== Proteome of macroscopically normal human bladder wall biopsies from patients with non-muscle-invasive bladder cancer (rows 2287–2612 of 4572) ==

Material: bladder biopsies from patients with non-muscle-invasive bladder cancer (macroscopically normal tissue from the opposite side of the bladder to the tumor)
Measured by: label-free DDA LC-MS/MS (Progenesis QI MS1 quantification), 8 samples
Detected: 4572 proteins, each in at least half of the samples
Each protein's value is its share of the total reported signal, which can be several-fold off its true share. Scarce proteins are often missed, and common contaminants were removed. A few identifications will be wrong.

PLS1 (Plastin-1): 12 ppm; C2 (Complement C2): 12 ppm; PABPC4 (Polyadenylate-binding protein 4): 12 ppm; EIF2A (Eukaryotic translation initiation factor 2A): 12 ppm; CHD4 (Chromodomain-helicase-DNA-binding protein 4): 12 ppm; MAGED2 (Melanoma-associated antigen D2): 12 ppm; AP1M1 (AP-1 complex subunit mu-1): 12 ppm; TRIP10 (Cdc42-interacting protein 4): 12 ppm; SRRM2 (Serine/arginine repetitive matrix protein 2): 12 ppm; STRN3 (Striatin-3): 12 ppm; NIT1 (Deaminated glutathione amidase): 12 ppm; RIC8A (Chaperone Ric-8A): 12 ppm; SPINT1 (Kunitz-type protease inhibitor 1): 12 ppm; HDHD3 (Haloacid dehalogenase-like hydrolase domain-containing protein 3): 12 ppm; GCN1 (Stalled ribosome sensor GCN1): 12 ppm; GNS (N-acetylglucosamine-6-sulfatase): 12 ppm; DGKA/DGKB (Diacylglycerol kinase alpha): 12 ppm; UROD (Uroporphyrinogen decarboxylase): 12 ppm; NUDT4 (Diphosphoinositol polyphosphate phosphohydrolase 2): 12 ppm; CAB39L (Calcium-binding protein 39-like): 12 ppm; RELA (Transcription factor p65): 12 ppm; VPS26B (Vacuolar protein sorting-associated protein 26B): 11 ppm.
UBTF (Nucleolar transcription factor 1): 11 ppm; CHID1 (Chitinase domain-containing protein 1): 11 ppm; UBFD1 (Ubiquitin domain-containing protein UBFD1): 11 ppm; DERA (Deoxyribose-phosphate aldolase): 11 ppm; PTPN23 (Tyrosine-protein phosphatase non-receptor type 23): 11 ppm; LAD1 (Ladinin-1): 11 ppm; DCTN6 (Dynactin subunit 6): 11 ppm; IKBIP (Inhibitor of nuclear factor kappa-B kinase-interacting protein): 11 ppm; ENTPD5 (Nucleoside diphosphate phosphatase ENTPD5): 11 ppm; ATP5MK (ATP synthase F(0) complex subunit k, mitochondrial): 11 ppm; SEC11C (Signal peptidase complex catalytic subunit SEC11C): 11 ppm; GBA1 (Lysosomal acid glucosylceramidase): 11 ppm; SF3A2 (Splicing factor 3A subunit 2): 11 ppm; PPIH (Peptidyl-prolyl cis-trans isomerase H): 11 ppm; NDUFB3 (NADH dehydrogenase [ubiquinone] 1 beta subcomplex subunit 3): 11 ppm; CTCF (Transcriptional repressor CTCF): 11 ppm; FXR1 (RNA-binding protein FXR1): 11 ppm; TFRC (Transferrin receptor protein 1): 11 ppm; SAE1 (SUMO-activating enzyme subunit 1): 11 ppm; ITIH3 (Inter-alpha-trypsin inhibitor heavy chain H3): 11 ppm; EPS8L2 (Epidermal growth factor receptor kinase substrate 8-like protein 2): 11 ppm; MFSD10 (Major facilitator superfamily domain-containing protein 10): 11 ppm.
CDC42EP4 (Cdc42 effector protein 4): 11 ppm; APOBR (Apolipoprotein B receptor): 11 ppm; SRM (Spermidine synthase): 11 ppm; UPK1B (Uroplakin-1b): 11 ppm; GMPPA (Mannose-1-phosphate guanylyltransferase regulatory subunit alpha): 11 ppm; PRCP (Lysosomal Pro-X carboxypeptidase): 11 ppm; FYCO1 (FYVE and coiled-coil domain-containing protein 1): 11 ppm; SELENOF (Selenoprotein F): 11 ppm; IL16 (Pro-interleukin-16): 11 ppm; GCSH (Glycine cleavage system H protein, mitochondrial): 11 ppm; RAB27B (Ras-related protein Rab-27B): 11 ppm; STXBP3 (Syntaxin-binding protein 3): 11 ppm; FECH (Ferrochelatase, mitochondrial): 11 ppm; PROS1 (Vitamin K-dependent protein S): 11 ppm; SCYL2 (SCY1-like protein 2): 11 ppm; FMNL1 (Formin-like protein 1): 11 ppm; PANK4 (4'-phosphopantetheine phosphatase): 11 ppm; SMCHD1 (Structural maintenance of chromosomes flexible hinge domain-containing protein 1): 11 ppm; TMEM33 (Transmembrane protein 33): 11 ppm; DPY30 (Protein dpy-30 homolog): 11 ppm; NUP107 (Nuclear pore complex protein Nup107): 11 ppm; EPS15 (Epidermal growth factor receptor substrate 15): 11 ppm.
SELENOP (Selenoprotein P): 11 ppm; MUC2 (Mucin-2): 11 ppm; SART3 (Spliceosome associated factor 3, U4/U6 recycling protein): 11 ppm; SNRPGP15 (Putative small nuclear ribonucleoprotein G-like protein 15): 11 ppm; SEC24D (Protein transport protein Sec24D): 11 ppm; IDE (Insulin-degrading enzyme): 11 ppm; CAD (Multifunctional protein CAD): 11 ppm; IGF2R (Cation-independent mannose-6-phosphate receptor): 11 ppm; CYRIA (CYFIP-related Rac1 interactor A): 11 ppm; ESRP1 (Epithelial splicing regulatory protein 1): 11 ppm; UTRN (Utrophin): 11 ppm; GALNT1 (Polypeptide N-acetylgalactosaminyltransferase 1): 11 ppm; LAMTOR1 (Ragulator complex protein LAMTOR1): 11 ppm; NDRG3 (Protein NDRG3): 11 ppm; TCEA1 (Transcription elongation factor A protein 1): 11 ppm; PADI2 (Protein-arginine deiminase type-2): 11 ppm; EIF2AK2 (Interferon-induced, double-stranded RNA-activated protein kinase): 11 ppm; CHP1 (Calcineurin B homologous protein 1): 11 ppm; LPA (Apolipoprotein(a)): 11 ppm; TOLLIP (Toll-interacting protein): 11 ppm; RAB27A (Ras-related protein Rab-27A): 11 ppm; JPT1 (Jupiter microtubule associated homolog 1): 11 ppm.
RAB11FIP1 (Rab11 family-interacting protein 1): 11 ppm; PTGFRN (Prostaglandin F2 receptor negative regulator): 11 ppm; GIPC1/GIPC2 (PDZ domain-containing protein GIPC1): 11 ppm; APOC1 (Apolipoprotein C-I): 11 ppm; ACY1 (Aminoacylase-1): 11 ppm; LARP1 (La-related protein 1): 11 ppm; UBE2E1 (Ubiquitin-conjugating enzyme E2 E1): 11 ppm; PRKAB1 (5'-AMP-activated protein kinase subunit beta-1): 11 ppm; LPCAT2 (Lysophosphatidylcholine acyltransferase 2): 10 ppm; NAA15 (N-alpha-acetyltransferase 15, NatA auxiliary subunit): 10 ppm; DUT (Deoxyuridine 5'-triphosphate nucleotidohydrolase, mitochondrial): 10 ppm; DPP7 (Dipeptidyl peptidase 2): 10 ppm; LAMTOR5 (Ragulator complex protein LAMTOR5): 10 ppm; AFG3L2 (Mitochondrial inner membrane m-AAA protease component AFG3L2): 10 ppm; STK3 (Serine/threonine-protein kinase 3): 10 ppm; EXOC8 (Exocyst complex component 8): 10 ppm; PTGES (Prostaglandin E synthase): 10 ppm; TRIM29 (Tripartite motif-containing protein 29): 10 ppm; CD74 (HLA class II histocompatibility antigen gamma chain): 10 ppm; PREB (Guanine nucleotide-exchange factor SEC12): 10 ppm; EVPL (Envoplakin): 10 ppm; GSK3B (Glycogen synthase kinase-3 beta): 10 ppm.
NAGA (Alpha-N-acetylgalactosaminidase): 10 ppm; NECAP2 (Adaptin ear-binding coat-associated protein 2): 10 ppm; MAGOHB (Protein mago nashi homolog 2): 10 ppm; EFEMP2 (EGF-containing fibulin-like extracellular matrix protein 2): 10 ppm; COASY (Bifunctional coenzyme A synthase): 10 ppm; SEC11A (Signal peptidase complex catalytic subunit SEC11A): 10 ppm; DENR (Density-regulated protein): 10 ppm; FYN (Tyrosine-protein kinase Fyn): 10 ppm; CDK5 (Cyclin-dependent kinase 5): 10 ppm; USP9X/LGR6 (Ubiquitin carboxyl-terminal hydrolase 9X): 10 ppm; SUSD2 (Sushi domain-containing protein 2): 10 ppm; SRSF9 (Serine/arginine-rich splicing factor 9): 10 ppm; TMX4 (Thioredoxin-related transmembrane protein 4): 10 ppm; ACAD8 (Isobutyryl-CoA dehydrogenase, mitochondrial): 10 ppm; NUCKS1 (Nuclear ubiquitous casein and cyclin-dependent kinase substrate 1): 10 ppm; NEK9 (Serine/threonine-protein kinase Nek9): 10 ppm; GUK1 (Guanylate kinase): 10 ppm; PFDN6 (Prefoldin subunit 6): 10 ppm; IGFBP7 (Insulin-like growth factor-binding protein 7): 10 ppm; WDFY1 (WD repeat and FYVE domain-containing protein 1): 10 ppm; MAN2A1 (Alpha-mannosidase 2): 10 ppm; VPS18 (Vacuolar protein sorting-associated protein 18 homolog): 10 ppm.
EMILIN2 (EMILIN-2): 10 ppm; TIMM44 (Mitochondrial import inner membrane translocase subunit TIM44): 10 ppm; SLC44A1 (Choline transporter-like protein 1): 10 ppm; SF3B5 (Splicing factor 3B subunit 5): 10 ppm; LZIC (Protein LZIC): 10 ppm; MX2 (Interferon-induced GTP-binding protein Mx2): 10 ppm; GEMIN5 (Gem-associated protein 5): 10 ppm; NLRP2 (NACHT, LRR and PYD domains-containing protein 2): 9.9 ppm; KPNA1 (Importin subunit alpha-5): 9.9 ppm; RAB9A (Ras-related protein Rab-9A): 9.9 ppm; IRGQ (Immunity-related GTPase family Q protein): 9.9 ppm; CD276 (CD276 antigen): 9.9 ppm; RPS29 (Small ribosomal subunit protein uS14): 9.9 ppm; SNCA (Alpha-synuclein): 9.9 ppm; PTPN1 (Tyrosine-protein phosphatase non-receptor type 1): 9.9 ppm; TRA2A (Transformer-2 protein homolog alpha): 9.8 ppm; TIMM9 (Mitochondrial import inner membrane translocase subunit Tim9): 9.8 ppm; EIF4E (Eukaryotic translation initiation factor 4E): 9.8 ppm; SRRM1 (Serine/arginine repetitive matrix protein 1): 9.8 ppm; CDK11A (Cyclin-dependent kinase 11A): 9.8 ppm; TSTD1 (Thiosulfate:glutathione sulfurtransferase): 9.8 ppm; KGD4 (Alpha-ketoglutarate dehydrogenase component 4): 9.8 ppm.
LSM1 (U6 snRNA-associated Sm-like protein LSm1): 9.8 ppm; PLAA (Phospholipase A-2-activating protein): 9.7 ppm; LIN7C (Protein lin-7 homolog C): 9.7 ppm; UBXN4 (UBX domain-containing protein 4): 9.7 ppm; EVL (Ena/VASP-like protein): 9.7 ppm; APOBEC3C (DNA dC->dU-editing enzyme APOBEC-3C): 9.7 ppm; UBE2L6 (Ubiquitin/ISG15-conjugating enzyme E2 L6): 9.7 ppm; AGPS (Alkyldihydroxyacetonephosphate synthase, peroxisomal): 9.6 ppm; PPIE (Peptidyl-prolyl cis-trans isomerase E): 9.6 ppm; SIN3A (Paired amphipathic helix protein Sin3a): 9.6 ppm; PLRG1 (Pleiotropic regulator 1): 9.6 ppm; ID2 (DNA-binding protein inhibitor ID-2): 9.6 ppm; AGO4 (Protein argonaute-4): 9.6 ppm; IRF2BP2 (Interferon regulatory factor 2-binding protein 2): 9.6 ppm; NSUN2 (RNA cytosine C(5)-methyltransferase NSUN2): 9.6 ppm; BCAS2 (Pre-mRNA-splicing factor SPF27): 9.5 ppm; PLOD3 (Multifunctional procollagen lysine hydroxylase and glycosyltransferase LH3): 9.5 ppm; DAB2 (Disabled homolog 2): 9.5 ppm; PPIL1 (Peptidyl-prolyl cis-trans isomerase-like 1): 9.5 ppm; NDUFB7 (NADH dehydrogenase [ubiquinone] 1 beta subcomplex subunit 7): 9.5 ppm; CSRP2 (Cysteine and glycine-rich protein 2): 9.5 ppm; CHD3 (Chromodomain-helicase-DNA-binding protein 3): 9.4 ppm.
ACBD3 (Golgi resident protein GCP60): 9.4 ppm; TMX3 (Protein disulfide-isomerase TMX3): 9.4 ppm; PGM2L1 (Glucose 1,6-bisphosphate synthase): 9.4 ppm; UBLCP1 (Ubiquitin-like domain-containing CTD phosphatase 1): 9.4 ppm; SYNE1 (Nesprin-1): 9.4 ppm; PITRM1 (Presequence protease, mitochondrial): 9.3 ppm; LETM1 (Mitochondrial proton/calcium exchanger protein): 9.3 ppm; DIAPH2 (Protein diaphanous homolog 2): 9.3 ppm; ARFIP1/ARFIP2 (Arfaptin-1): 9.3 ppm; COMMD9 (COMM domain-containing protein 9): 9.3 ppm; GIT2 (ARF GTPase-activating protein GIT2): 9.3 ppm; DNAJC3 (DnaJ homolog subfamily C member 3): 9.3 ppm; ARAP1 (Arf-GAP with Rho-GAP domain, ANK repeat and PH domain-containing protein 1): 9.3 ppm; GOLGA3 (Golgin subfamily A member 3): 9.2 ppm; ATG7 (Ubiquitin-like modifier-activating enzyme ATG7): 9.2 ppm; OAT (Ornithine aminotransferase, mitochondrial): 9.2 ppm; GPC1 (Glypican-1): 9.2 ppm; CEACAM7 (Cell adhesion molecule CEACAM7): 9.2 ppm; NUP37 (Nucleoporin Nup37): 9.1 ppm; TOMM20 (Mitochondrial import receptor subunit TOM20 homolog): 9.1 ppm; ACOT7 (Cytosolic acyl coenzyme A thioester hydrolase): 9.1 ppm; TMEM87A (Transmembrane protein 87A): 9.1 ppm.
ARHGEF12 (Rho guanine nucleotide exchange factor 12): 9.1 ppm; ATP5F1EP2 (ATP synthase subunit epsilon-like protein, mitochondrial): 9.1 ppm; ABI2 (Abl interactor 2): 9.1 ppm; TP53BP1 (TP53-binding protein 1): 9.1 ppm; MTREX (Exosome RNA helicase MTR4): 9.1 ppm; UBQLN2 (Ubiquilin-2): 9.1 ppm; SMC1A (Structural maintenance of chromosomes protein 1A): 9.1 ppm; RPS6KA3 (Ribosomal protein S6 kinase alpha-3): 9 ppm; SAA4 (Serum amyloid A-4 protein): 9 ppm; PRKAG1 (5'-AMP-activated protein kinase subunit gamma-1): 9 ppm; VPS11 (Vacuolar protein sorting-associated protein 11 homolog): 9 ppm; QNG1 (Queuosine 5'-phosphate N-glycosylase/hydrolase): 9 ppm; METAP2/CFAP61 (Methionine aminopeptidase 2): 9 ppm; FEN1 (Flap endonuclease 1): 9 ppm; LSS (Lanosterol synthase): 9 ppm; PIGT (GPI-anchor transamidase component PIGT): 9 ppm; COPS7A (COP9 signalosome complex subunit 7a): 9 ppm; NFKB2 (Nuclear factor NF-kappa-B p100 subunit): 8.9 ppm; PRPS2 (Ribose-phosphate pyrophosphokinase 2): 8.9 ppm; INTS10 (Integrator complex subunit 10): 8.9 ppm; RAB34 (Ras-related protein Rab-34): 8.9 ppm; ITGB6 (Integrin beta-6): 8.9 ppm.
ETFDH (Electron transfer flavoprotein-ubiquinone oxidoreductase, mitochondrial): 8.9 ppm; MT-CYB (Cytochrome b): 8.9 ppm; TIMM8A (Mitochondrial import inner membrane translocase subunit Tim8 A): 8.9 ppm; SNX27 (Sorting nexin-27): 8.9 ppm; YTHDF1 (YTH domain-containing family protein 1): 8.8 ppm; S100A16 (Protein S100-A16): 8.8 ppm; ACTR10 (Actin-related protein 10): 8.8 ppm; NUP153 (Nuclear pore complex protein Nup153): 8.8 ppm; SF3B6 (Splicing factor 3B subunit 6): 8.8 ppm; SLC12A2 (Solute carrier family 12 member 2): 8.8 ppm; MSRA (Mitochondrial peptide methionine sulfoxide reductase): 8.8 ppm; CPT1A (Carnitine O-palmitoyltransferase 1, liver isoform): 8.8 ppm; ACSL4 (Long-chain-fatty-acid--CoA ligase 4): 8.8 ppm; FKBP10 (Peptidyl-prolyl cis-trans isomerase FKBP10): 8.8 ppm; CD2AP (CD2-associated protein): 8.8 ppm; SLFN5 (Schlafen family member 5): 8.8 ppm; EDF1 (Endothelial differentiation-related factor 1): 8.8 ppm; PCYT1A (Choline-phosphate cytidylyltransferase A): 8.8 ppm; GATM (Glycine amidinotransferase, mitochondrial): 8.7 ppm; NADSYN1 (Glutamine-dependent NAD(+) synthetase): 8.7 ppm; CNBP (CCHC-type zinc finger nucleic acid binding protein): 8.7 ppm; DHRS1 (Dehydrogenase/reductase SDR family member 1): 8.7 ppm.
NOL3 (Nucleolar protein 3): 8.7 ppm; COA3 (Cytochrome c oxidase assembly factor 3 homolog, mitochondrial): 8.7 ppm; ALG2 (Alpha-1,3/1,6-mannosyltransferase ALG2): 8.6 ppm; MRE11 (Double-strand break repair protein MRE11): 8.6 ppm; NCS1 (Neuronal calcium sensor 1): 8.6 ppm; STAT2 (Signal transducer and activator of transcription 2): 8.6 ppm; NCF1B (Putative neutrophil cytosol factor 1B): 8.6 ppm; ENSA (Alpha-endosulfine): 8.6 ppm; MIA3 (Transport and Golgi organization protein 1 homolog): 8.6 ppm; BOP1 (Ribosome biogenesis protein BOP1): 8.6 ppm; PARP14 (Protein mono-ADP-ribosyltransferase PARP14): 8.6 ppm; STBD1 (Starch-binding domain-containing protein 1): 8.6 ppm; PPP1R9B (Neurabin-2): 8.6 ppm; LNPEP (Leucyl-cystinyl aminopeptidase): 8.6 ppm; RBM25 (RNA-binding protein 25): 8.5 ppm; RAB4A (Ras-related protein Rab-4A): 8.5 ppm; PPIL3 (Peptidyl-prolyl cis-trans isomerase-like 3): 8.5 ppm; MGMT (Methylated-DNA--protein-cysteine methyltransferase): 8.5 ppm; FAHD2A (Oxaloacetate tautomerase FAHD2A, mitochondrial): 8.5 ppm; SYK (Tyrosine-protein kinase SYK): 8.5 ppm; PLXNB2 (Plexin-B2): 8.5 ppm; SERPINA4 (Kallistatin): 8.5 ppm.
SPARC (SPARC): 8.5 ppm; DDX46 (Probable ATP-dependent RNA helicase DDX46): 8.5 ppm; NEK7 (Serine/threonine-protein kinase Nek7): 8.5 ppm; COMMD3 (COMM domain-containing protein 3): 8.4 ppm; PCDH1 (Protocadherin-1): 8.4 ppm; FKBP11 (Peptidyl-prolyl cis-trans isomerase FKBP11): 8.4 ppm; MAPK14 (Mitogen-activated protein kinase 14): 8.4 ppm; NOP14 (Nucleolar protein 14): 8.4 ppm; SRSF11 (Serine/arginine-rich splicing factor 11): 8.4 ppm; SEC63 (Translocation protein SEC63 homolog): 8.4 ppm; ACADS (Short-chain specific acyl-CoA dehydrogenase, mitochondrial): 8.4 ppm; MGLL (Monoglyceride lipase): 8.4 ppm; GMPS (GMP synthase [glutamine-hydrolyzing]): 8.4 ppm; FDX1 (Adrenodoxin, mitochondrial): 8.4 ppm; ITPA (Inosine triphosphate pyrophosphatase): 8.4 ppm; CAPNS2 (Calpain small subunit 2): 8.4 ppm; TMEM209 (Transmembrane protein 209): 8.4 ppm; GIT1 (ARF GTPase-activating protein GIT1): 8.4 ppm; NOLC1 (Nucleolar and coiled-body phosphoprotein 1): 8.4 ppm; HGS (Hepatocyte growth factor-regulated tyrosine kinase substrate): 8.3 ppm; CLDN3 (Claudin-3): 8.3 ppm; RFTN1 (Raftlin): 8.3 ppm.
CASP1 (Caspase-1): 8.3 ppm; TRIM47 (E3 ubiquitin-protein ligase TRIM47): 8.3 ppm; OLFM4 (Olfactomedin-4): 8.3 ppm; SGCB (Beta-sarcoglycan): 8.3 ppm; NT5E (5'-nucleotidase): 8.3 ppm; MRPL3 (Large ribosomal subunit protein uL3m): 8.2 ppm; EPB42 (Protein 4.2): 8.2 ppm; CDK1/FGFR2 (Cyclin-dependent kinase 1): 8.2 ppm; EXOC5 (Exocyst complex component 5): 8.2 ppm; TOMM34 (Mitochondrial import receptor subunit TOM34): 8.2 ppm; ECM1 (Extracellular matrix protein 1): 8.2 ppm; CNPY3 (Protein canopy homolog 3): 8.2 ppm; CFHR2 (Complement factor H-related protein 2): 8.2 ppm; NRBP1 (Nuclear receptor-binding protein): 8.2 ppm; LPXN (Leupaxin): 8.2 ppm; BST2 (Bone marrow stromal antigen 2): 8.1 ppm; LYPLAL1 (Lysophospholipase-like protein 1): 8.1 ppm; CRAT (Carnitine O-acetyltransferase): 8.1 ppm; PTBP2 (Polypyrimidine tract-binding protein 2): 8.1 ppm; GLS/GLS2 (Glutaminase kidney isoform, mitochondrial): 8.1 ppm; SNF8 (Vacuolar-sorting protein SNF8): 8.1 ppm; ATP6V1G1 (V-type proton ATPase subunit G 1): 8.1 ppm.
NUDT3 (Diphosphoinositol polyphosphate phosphohydrolase 1): 8.1 ppm; NHLRC2 (NHL repeat-containing protein 2): 8.1 ppm; TMEM11 (Transmembrane protein 11, mitochondrial): 8.1 ppm; RPTOR (Regulatory-associated protein of mTOR): 8.1 ppm; GMDS (GDP-mannose 4,6 dehydratase): 8 ppm; IPO9 (Importin-9): 8 ppm; CDKN1B (Cyclin-dependent kinase inhibitor 1B): 8 ppm; RALB (Ras-related protein Ral-B): 8 ppm; PRKD2 (Serine/threonine-protein kinase D2): 8 ppm; ACSL6 (Long-chain-fatty-acid--CoA ligase 6): 8 ppm; BABAM2 (BRISC and BRCA1-A complex member 2): 8 ppm; HAX1 (HCLS1-associated protein X-1): 8 ppm; DCK (Deoxycytidine kinase): 7.9 ppm; PLOD1/ARHGEF18 (Procollagen-lysine,2-oxoglutarate 5-dioxygenase 1): 7.9 ppm; ABLIM1 (Actin-binding LIM protein 1): 7.9 ppm; PARP4 (Protein mono-ADP-ribosyltransferase PARP4): 7.9 ppm; SPART (Spartin): 7.9 ppm; PPP2CB (Serine/threonine-protein phosphatase 2A catalytic subunit beta isoform): 7.9 ppm.